## Translation initiation factor IF-1 (infA) in Zymomonas mobilis

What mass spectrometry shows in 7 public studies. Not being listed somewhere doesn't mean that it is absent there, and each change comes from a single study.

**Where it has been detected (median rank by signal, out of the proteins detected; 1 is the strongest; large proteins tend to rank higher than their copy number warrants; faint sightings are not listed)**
• cultured cells — rank 390 of 1500 (7 studies, 260 to 870)

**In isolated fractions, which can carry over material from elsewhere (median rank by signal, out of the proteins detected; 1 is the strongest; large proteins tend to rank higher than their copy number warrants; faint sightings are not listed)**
• cultured cells, culture medium — rank 360 of 1200 (1 study)

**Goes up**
• 100% hydrolysate vs minimal medium, in Zymomonas mobilis ZM4 cultures grown anaerobically: 1.7x (n=3)

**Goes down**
• cellobiose-adapted growth vs glucose growth, in cell pellets of Zymomonas mobilis ZM4 expressing Caulobacter crescentus glycosyl hydrolase GH3: 2.4x (n=3)
• cellobiose-adapted growth vs glucose growth, in extracellular fraction (culture supernatant) of Zymomonas mobilis ZM4 expressing Caulobacter crescentus glycosyl hydrolase GH3: 2.5x (n=3)
• minimal vs rich medium, anaerobic, stationary phase, in Zymomonas mobilis ZM4 cells grown in minimal medium with glucose vs Zymomonas mobilis ZM4 cells grown in rich medium with glucose: 2x (n=3)